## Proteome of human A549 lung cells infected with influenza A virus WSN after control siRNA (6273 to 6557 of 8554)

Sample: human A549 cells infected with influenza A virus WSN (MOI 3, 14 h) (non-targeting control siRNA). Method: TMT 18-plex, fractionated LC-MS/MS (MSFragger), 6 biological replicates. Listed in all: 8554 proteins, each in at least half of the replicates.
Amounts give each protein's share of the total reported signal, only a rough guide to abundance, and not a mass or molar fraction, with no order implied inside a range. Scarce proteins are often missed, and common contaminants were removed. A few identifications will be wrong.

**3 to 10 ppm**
AADAT (Kynurenine/alpha-aminoadipate aminotransferase, mitochondrial) [Q8N5Z0]; AAGAB (Alpha- and gamma-adaptin-binding protein p34) [Q6PD74]; AAMDC (Mth938 domain-containing protein) [Q9H7C9]; ABCD4 (Lysosomal cobalamin transporter ABCD4) [O14678]; ABHD17A (Alpha/beta hydrolase domain-containing protein 17A) [Q96GS6]; ABHD6 (Monoacylglycerol lipase ABHD6) [Q9BV23]; ACTR1B (Beta-centractin) [P42025]; ADGRG2 (Adhesion G-protein coupled receptor G2) [Q8IZP9]; ADISSP (Adipose-secreted signaling protein) [Q9GZN8]; AGAP1 (Arf-GAP with GTPase, ANK repeat and PH domain-containing protein 1) [Q9UPQ3]; ALG10 (Dol-P-Glc:Glc(2)Man(9)GlcNAc(2)-PP-Dol alpha-1,2-glucosyltransferase) [Q5BKT4]; ANKRD46 (Ankyrin repeat domain-containing protein 46) [Q86W74]; ANKS1A (Ankyrin repeat and SAM domain-containing protein 1A) [Q92625]; AP1S2 (AP-1 complex subunit sigma-2) [P56377]; AREG (Amphiregulin) [P15514]; ARL15 (ADP-ribosylation factor-like protein 15) [Q9NXU5]; ARL4C (ADP-ribosylation factor-like protein 4C) [P56559]; ARNT (Aryl hydrocarbon receptor nuclear translocator) [P27540]; ASB1 (Ankyrin repeat and SOCS box protein 1) [Q9Y576]; ASF1A (Histone chaperone ASF1A) [Q9Y294]; ASRGL1 (Isoaspartyl peptidase/L-asparaginase) [Q7L266].
ATG2A (Autophagy-related protein 2 homolog A) [Q2TAZ0]; ATG3 (Ubiquitin-like-conjugating enzyme ATG3) [Q9NT62]; ATXN1 (Ataxin-1) [P54253]; BABAM2 (BRISC and BRCA1-A complex member 2) [Q9NXR7]; BAIAP2L2 (BAR/IMD domain-containing adapter protein 2-like 2) [Q6UXY1]; BCL10 (B-cell lymphoma/leukemia 10) [O95999]; C1orf198 (Uncharacterized protein C1orf198) [Q9H425]; CALCOCO1 (Calcium-binding and coiled-coil domain-containing protein 1) [Q9P1Z2]; CCDC102A (Coiled-coil domain-containing protein 102A) [Q96A19]; CCDC174 (Coiled-coil domain-containing protein 174) [Q6PII3]; CCDC71L (Coiled-coil domain-containing protein 71L) [Q8N9Z2]; CCM2 (Cerebral cavernous malformations 2 protein) [Q9BSQ5]; CDCP1 (CUB domain-containing protein 1) [Q9H5V8]; CDK16 (Cyclin-dependent kinase 16) [Q00536]; CDNF (Cerebral dopamine neurotrophic factor) [Q49AH0]; CDR2L (Cerebellar degeneration-related protein 2-like) [Q86X02]; CENPH (Centromere protein H) [Q9H3R5]; CENPO (Centromere protein O) [Q9BU64]; CEP85L (Centrosomal protein of 85 kDa-like) [Q5SZL2]; CFAP298 (Cilia- and flagella-associated protein 298) [P57076]; CFAP36 (Cilia- and flagella-associated protein 36) [Q96G28].
CFAP418 (Cilia- and flagella-associated protein 418) [Q96NL8]; CGREF1 (Cell growth regulator with EF hand domain protein 1) [Q99674]; CHCHD2 (Coiled-coil-helix-coiled-coil-helix domain-containing protein 2) [Q9Y6H1]; CHCHD7 (Coiled-coil-helix-coiled-coil-helix domain-containing protein 7) [Q9BUK0]; CHFR (E3 ubiquitin-protein ligase CHFR) [Q96EP1]; CNPY4 (Protein canopy homolog 4) [Q8N129]; COMMD10 (COMM domain-containing protein 10) [Q9Y6G5]; COX18 (Cytochrome c oxidase assembly protein COX18, mitochondrial) [Q8N8Q8]; CREG1 (Protein CREG1) [O75629]; CTDSP1 (Carboxy-terminal domain RNA polymerase II polypeptide A small phosphatase 1) [Q9GZU7]; CTNNAL1 (Alpha-catulin) [Q9UBT7]; CTSV (Cathepsin L2) [O60911]; CXorf38 (Uncharacterized protein CXorf38) [Q8TB03]; CYB5R4 (Cytochrome b5 reductase 4) [Q7L1T6]; DDA1 (DET1- and DDB1-associated protein 1) [Q9BW61]; DDX19B (ATP-dependent RNA helicase DDX19B) [Q9UMR2]; DGKE (Diacylglycerol kinase epsilon) [P52429]; DGLUCY (D-glutamate cyclase, mitochondrial) [Q7Z3D6]; DHPS (Deoxyhypusine synthase) [P49366]; DLGAP4 (Disks large-associated protein 4) [Q9Y2H0]; DNAJC17 (DnaJ homolog subfamily C member 17) [Q9NVM6].
E4F1 (Transcription factor E4F1) [Q66K89]; EIF4A2 (Eukaryotic initiation factor 4A-II) [Q14240]; EPG5 (Ectopic P granules protein 5 homolog) [Q9HCE0]; EXT1 (Exostosin-1) [Q16394]; FAM111A (Serine protease FAM111A) [Q96PZ2]; FAM133B (Protein FAM133B) [Q5BKY9]; FAM3A (Protein FAM3A) [P98173]; FBLN1 (Fibulin-1) [P23142]; FBRS (Probable fibrosin-1) [Q9HAH7]; FBXO30 (F-box only protein 30) [Q8TB52]; FBXO6 (F-box only protein 6) [Q9NRD1]; FBXW2 (F-box/WD repeat-containing protein 2) [Q9UKT8]; FHIP1B (FHF complex subunit HOOK-interacting protein 1B) [Q8N612]; FIBP (Acidic fibroblast growth factor intracellular-binding protein) [O43427]; FIRRM (FIGNL1-interacting regulator of recombination and mitosis) [Q9NSG2]; FLVCR2 (Choline/ethanolamine transporter FLVCR2) [Q9UPI3]; FTSJ1 (tRNA (cytidine(32)/guanosine(34)-2'-O)-methyltransferase) [Q9UET6]; GABRB3 (Gamma-aminobutyric acid receptor subunit beta-3) [P28472]; GARRE1 (Granule associated Rac and RHOG effector protein 1) [O15063]; GDPD3 (Lysophospholipase D GDPD3) [Q7L5L3]; GGT7 (Glutathione hydrolase 7) [Q9UJ14].
GINS3 (DNA replication complex GINS protein PSF3) [Q9BRX5]; GLI2 (Zinc finger protein GLI2) [P10070]; GLRX2 (Glutaredoxin-2, mitochondrial) [Q9NS18]; GMEB2 (Glucocorticoid modulatory element-binding protein 2) [Q9UKD1]; GNA12 (Guanine nucleotide-binding protein subunit alpha-12) [Q03113]; GPN1 (GPN-loop GTPase 1) [Q9HCN4]; GPRIN1 (G protein-regulated inducer of neurite outgrowth 1) [Q7Z2K8]; GPRIN3 (G protein-regulated inducer of neurite outgrowth 3) [Q6ZVF9]; GPX4 (Phospholipid hydroperoxide glutathione peroxidase GPX4) [P36969]; GRB10 (Growth factor receptor-bound protein 10) [Q13322]; GRB14 (Growth factor receptor-bound protein 14) [Q14449]; GSPT2 (Eukaryotic peptide chain release factor GTP-binding subunit ERF3B) [Q8IYD1]; GSTCD (Glutathione S-transferase C-terminal domain-containing protein) [Q8NEC7]; GTPBP8 (GTP-binding protein 8) [Q8N3Z3]; H1-6 (Histone H1t) [P22492]; HAVCR1 (Hepatitis A virus cellular receptor 1) [Q96D42]; HDDC2 (5'-deoxynucleotidase HDDC2) [Q7Z4H3]; HLCS (Biotin--protein ligase) [P50747]; HNF4A (Hepatocyte nuclear factor 4-alpha) [P41235]; HRAS (GTPase HRas) [P01112]; HSP90AB4P (Putative heat shock protein HSP 90-beta 4) [Q58FF6].
HUS1 (Checkpoint protein HUS1) [O60921]; IFT52 (Intraflagellar transport protein 52 homolog) [Q9Y366]; IFT56 (Intraflagellar transport protein 56) [A0AVF1]; IGFBP3 (Insulin-like growth factor-binding protein 3) [P17936]; IMPACT (Protein IMPACT) [Q9P2X3]; INPP1 (Inositol polyphosphate 1-phosphatase) [P49441]; INPP4B (Inositol polyphosphate 4-phosphatase type II) [O15327]; INTS15 (Integrator complex subunit 15) [Q96N11]; IP6K1 (Inositol hexakisphosphate kinase 1) [Q92551]; IRAK4 (Interleukin-1 receptor-associated kinase 4) [Q9NWZ3]; ITPKC (Inositol-trisphosphate 3-kinase C) [Q96DU7]; JADE3 (Protein Jade-3) [Q92613]; KANK1 (KN motif and ankyrin repeat domain-containing protein 1) [Q14678]; KLHL26 (Kelch-like protein 26) [Q53HC5]; KTI12 (Protein KTI12 homolog) [Q96EK9]; KXD1 (KxDL motif-containing protein 1) [Q9BQD3]; KYAT1 (Kynurenine--oxoglutarate transaminase 1) [Q16773]; LCMT1 (Leucine carboxyl methyltransferase 1) [Q9UIC8]; LMBR1 (Limb region 1 protein homolog) [Q8WVP7]; LPIN3 (Phosphatidate phosphatase LPIN3) [Q9BQK8]; LXN (Latexin) [Q9BS40].
LYRM2 (LYR motif-containing protein 2) [Q9NU23]; LYSMD2 (LysM and putative peptidoglycan-binding domain-containing protein 2) [Q8IV50]; LYSMD3 (LysM and putative peptidoglycan-binding domain-containing protein 3) [Q7Z3D4]; LYST (Lysosomal-trafficking regulator) [Q99698]; MANBA (Beta-mannosidase) [O00462]; MAST2 (Microtubule-associated serine/threonine-protein kinase 2) [Q6P0Q8]; MBD4 (Methyl-CpG-binding domain protein 4) [O95243]; MED18 (Mediator of RNA polymerase II transcription subunit 18) [Q9BUE0]; MED9 (Mediator of RNA polymerase II transcription subunit 9) [Q9NWA0]; MEIOC (Meiosis-specific coiled-coil domain-containing protein MEIOC) [A2RUB1]; METTL14 (N(6)-adenosine-methyltransferase non-catalytic subunit METTL14) [Q9HCE5]; MFSD1 (Lysosomal dipeptide transporter MFSD1) [Q9H3U5]; MGMT (Methylated-DNA--protein-cysteine methyltransferase) [P16455]; MIS18BP1 (Mis18-binding protein 1) [Q6P0N0]; MLST8 (Target of rapamycin complex subunit LST8) [Q9BVC4]; MPC2 (Mitochondrial pyruvate carrier 2) [O95563]; MPI (Mannose-6-phosphate isomerase) [P34949]; MRS2 (Magnesium transporter MRS2 homolog, mitochondrial) [Q9HD23]; MTFR1L (Mitochondrial fission regulator 1-like) [Q9H019]; MTG2 (Mitochondrial ribosome-associated GTPase 2) [Q9H4K7]; MTMR2 (Phosphatidylinositol-3,5-bisphosphate 3-phosphatase MTMR2) [Q13614].
MTRES1 (Mitochondrial transcription rescue factor 1) [Q9P0P8]; MTRR (Methionine synthase reductase) [Q9UBK8]; MYO1A (Unconventional myosin-Ia) [Q9UBC5]; MYPOP (Myb-related transcription factor, partner of profilin) [Q86VE0]; NABP1 (SOSS complex subunit B2) [Q96AH0]; NADK (NAD kinase) [O95544]; NAGPA (N-acetylglucosamine-1-phosphodiester alpha-N-acetylglucosaminidase) [Q9UK23]; NDUFAF8 (NADH dehydrogenase [ubiquinone] 1 alpha subcomplex assembly factor 8) [A1L188]; NEMP2 (Nuclear envelope integral membrane protein 2) [A6NFY4]; NFYB (Nuclear transcription factor Y subunit beta) [P25208]; NIBAN1 (Protein Niban 1) [Q9BZQ8]; NR2F6 (Nuclear receptor subfamily 2 group F member 6) [P10588]; NUDCD2 (NudC domain-containing protein 2) [Q8WVJ2]; NUDT12 (NAD-capped RNA hydrolase NUDT12) [Q9BQG2]; NUDT16 (U8 snoRNA-decapping enzyme) [Q96DE0]; NUDT7 (Peroxisomal coenzyme A diphosphatase NUDT7) [P0C024]; OSBPL10 (Oxysterol-binding protein-related protein 10) [Q9BXB5]; OSBPL2 (Oxysterol-binding protein-related protein 2) [Q9H1P3]; OSMR (Oncostatin-M-specific receptor subunit beta) [Q99650]; PADI3 (Protein-arginine deiminase type-3) [Q9ULW8]; PANK1 (Pantothenate kinase 1) [Q8TE04].
PCMTD1 (Protein-L-isoaspartate O-methyltransferase domain-containing protein 1) [Q96MG8]; PDE4DIP (Myomegalin) [Q5VU43]; PDK1 ([Pyruvate dehydrogenase (acetyl-transferring)] kinase isozyme 1, mitochondrial) [Q15118]; PDPK1 (3-phosphoinositide-dependent protein kinase 1) [O15530]; PEX12 (Peroxisome assembly protein 12) [O00623]; PHC1 (Polyhomeotic-like protein 1) [P78364]; PHF20 (PHD finger protein 20) [Q9BVI0]; PHLDB3 (Pleckstrin homology-like domain family B member 3) [Q6NSJ2]; PIGH (Phosphatidylinositol N-acetylglucosaminyltransferase subunit H) [Q14442]; PIGQ (Phosphatidylinositol N-acetylglucosaminyltransferase subunit Q) [Q9BRB3]; PLCH1 (1-phosphatidylinositol 4,5-bisphosphate phosphodiesterase eta-1) [Q4KWH8]; PLEKHM1 (Pleckstrin homology domain-containing family M member 1) [Q9Y4G2]; PLEKHO2 (Pleckstrin homology domain-containing family O member 2) [Q8TD55]; PLPP3 (Phospholipid phosphatase 3) [O14495]; PLSCR1 (Phospholipid scramblase 1) [O15162]; POLR1H (DNA-directed RNA polymerase I subunit RPA12) [Q9P1U0]; PPFIBP2 (Liprin-beta-2) [Q8ND30]; PPTC7 (Protein phosphatase PTC7 homolog) [Q8NI37]; PRKAR1B (cAMP-dependent protein kinase type I-beta regulatory subunit) [P31321]; PRUNE1 (Exopolyphosphatase PRUNE1) [Q86TP1]; PSEN2 (Presenilin-2) [P49810].
PYROXD1 (Pyridine nucleotide-disulfide oxidoreductase domain-containing protein 1) [Q8WU10]; RAB2B (Ras-related protein Rab-2B) [Q8WUD1]; RAB33B (Ras-related protein Rab-33B) [Q9H082]; RAB37 (Ras-related protein Rab-37) [Q96AX2]; RAB6B (Ras-related protein Rab-6B) [Q9NRW1]; RALGAPA2 (Ral GTPase-activating protein subunit alpha-2) [Q2PPJ7]; RAVER2 (Ribonucleoprotein PTB-binding 2) [Q9HCJ3]; RBFA (Putative ribosome-binding factor A, mitochondrial) [Q8N0V3]; RBIS (Ribosomal biogenesis factor) [Q8N0T1]; RCCD1 (RCC1 domain-containing protein 1) [A6NED2]; RCOR3 (REST corepressor 3) [Q9P2K3]; RECQL4 (ATP-dependent DNA helicase Q4) [O94761]; RELB (Transcription factor RelB) [Q01201]; RHOC (Rho-related GTP-binding protein RhoC) [P08134]; RIC1 (Guanine nucleotide exchange factor subunit RIC1) [Q4ADV7]; RMND5A (E3 ubiquitin-protein transferase RMND5A) [Q9H871]; RNASET2 (Ribonuclease T2) [O00584]; RNF185 (E3 ubiquitin-protein ligase RNF185) [Q96GF1]; RNF25 (E3 ubiquitin-protein ligase RNF25) [Q96BH1]; RPP25L (Ribonuclease P protein subunit p25-like protein) [Q8N5L8]; RPS27L (Ribosomal protein eS27-like) [Q71UM5].
RRN3 (RNA polymerase I-specific transcription initiation factor RRN3) [Q9NYV6]; RUSC1 (AP-4 complex accessory subunit RUSC1) [Q9BVN2]; SEC11C (Signal peptidase complex catalytic subunit SEC11C) [Q9BY50]; SELENOT (Thioredoxin reductase-like selenoprotein T) [P62341]; SERPINB8 (Serpin B8) [P50452]; SGO2 (Shugoshin 2) [Q562F6]; SLC25A40 (Mitochondrial glutathione transporter SLC25A40) [Q8TBP6]; SLC30A6 (Zinc transporter 6) [Q6NXT4]; SLC35A1 (CMP-sialic acid transporter) [P78382]; SLC35F6 (Solute carrier family 35 member F6) [Q8N357]; SLC39A1 (Zinc transporter ZIP1) [Q9NY26]; SLC45A4 (Solute carrier family 45 member 4) [Q5BKX6]; SMARCD3 (SWI/SNF-related matrix-associated actin-dependent regulator of chromatin subfamily D member 3) [Q6STE5]; SMG5 (Nonsense-mediated mRNA decay factor SMG5) [Q9UPR3]; SMPDL3B (Acid sphingomyelinase-like phosphodiesterase 3b) [Q92485]; SP110 (Sp110 nuclear body protein) [Q9HB58]; SRR (Serine racemase) [Q9GZT4]; ST3GAL1 (CMP-N-acetylneuraminate-beta-galactosamide-alpha-2,3-sialyltransferase 1) [Q11201]; STK16 (Serine/threonine-protein kinase 16) [O75716]; STK3 (Serine/threonine-protein kinase 3) [Q13188]; STK35 (Serine/threonine-protein kinase 35) [Q8TDR2].
STRIP2 (Striatin-interacting protein 2) [Q9ULQ0]; STX6 (Syntaxin-6) [O43752]; SYNGR3 (Synaptogyrin-3) [O43761]; SYTL4 (Synaptotagmin-like protein 4) [Q96C24]; TAF9B (Transcription initiation factor TFIID subunit 9B) [Q9HBM6]; TBC1D22A (TBC1 domain family member 22A) [Q8WUA7]; TCEAL1 (Transcription elongation factor A protein-like 1) [Q15170]; TDG (G/T mismatch-specific thymine DNA glycosylase) [Q13569]; TGFBR2 (TGF-beta receptor type-2) [P37173]; TGS1 (Trimethylguanosine synthase) [Q96RS0]; TIA1 (Cytotoxic granule associated RNA binding protein TIA1) [P31483]; TINF2 (TERF1-interacting nuclear factor 2) [Q9BSI4]; TLR6 (Toll-like receptor 6) [Q9Y2C9]; TMEM126B (Complex I assembly factor TMEM126B, mitochondrial) [Q8IUX1]; TMEM179B (Transmembrane protein 179B) [Q7Z7N9]; TMTC4 (Protein O-mannosyl-transferase TMTC4) [Q5T4D3]; TOMM40L (Mitochondrial import receptor subunit TOM40B) [Q969M1]; TPD52L1 (Tumor protein D53) [Q16890]; TPRKB (EKC/KEOPS complex subunit TPRKB) [Q9Y3C4]; TRADD (Tumor necrosis factor receptor type 1-associated DEATH domain protein) [Q15628]; TRAF7 (E3 ubiquitin-protein ligase TRAF7) [Q6Q0C0].
TRIM11 (E3 ubiquitin-protein ligase TRIM11) [Q96F44]; TRIM34 (E3 ubiquitin-protein ligase TRIM34) [Q9BYJ4]; TRIML2 (Probable E3 ubiquitin-protein ligase TRIML2) [Q8N7C3]; TSPAN4 (Tetraspanin-4) [O14817]; TTC7B (Tetratricopeptide repeat protein 7B) [Q86TV6]; TUBAL3 (Tubulin alpha chain-like 3) [A6NHL2]; TYK2 (Non-receptor tyrosine-protein kinase TYK2) [P29597]; UBE2D2 (Ubiquitin-conjugating enzyme E2 D2) [P62837]; UFC1 (Ubiquitin-fold modifier-conjugating enzyme 1) [Q9Y3C8]; ULK3 (Serine/threonine-protein kinase ULK3) [Q6PHR2]; UNG (Uracil-DNA glycosylase) [P13051]; UQCC4 (Ubiquinol-cytochrome c reductase complex assembly factor 4) [Q4G0I0]; VPS54 (Vacuolar protein sorting-associated protein 54) [Q9P1Q0]; WDR20 (WD repeat-containing protein 20) [Q8TBZ3]; WDR37 (WD repeat-containing protein 37) [Q9Y2I8]; WDR41 (WD repeat-containing protein 41) [Q9HAD4]; WDR45 (WD repeat domain phosphoinositide-interacting protein 4) [Q9Y484]; WDR59 (GATOR2 complex protein WDR59) [Q6PJI9]; WDR91 (WD repeat-containing protein 91) [A4D1P6]; WIPF1 (WAS/WASL-interacting protein family member 1) [O43516]; WIPI2 (WD repeat domain phosphoinositide-interacting protein 2) [Q9Y4P8].
YIPF1 (Protein YIPF1) [Q9Y548]; ZBTB1 (Zinc finger and BTB domain-containing protein 1) [Q9Y2K1]; ZBTB40 (Zinc finger and BTB domain-containing protein 40) [Q9NUA8]; ZCRB1 (Zinc finger CCHC-type and RNA-binding motif-containing protein 1) [Q8TBF4]; ZDHHC17 (Palmitoyltransferase ZDHHC17) [Q8IUH5]; ZDHHC4 (Palmitoyltransferase ZDHHC4) [Q9NPG8]; ZDHHC7 (Palmitoyltransferase ZDHHC7) [Q9NXF8]; ZFAND2B (AN1-type zinc finger protein 2B) [Q8WV99]; ZNF385A (Zinc finger protein 385A) [Q96PM9]; ZNF507 (Zinc finger protein 507) [Q8TCN5]; ZNHIT3 (Zinc finger HIT domain-containing protein 3) [Q15649]; ZYG11B (Protein zyg-11 homolog B) [Q9C0D3].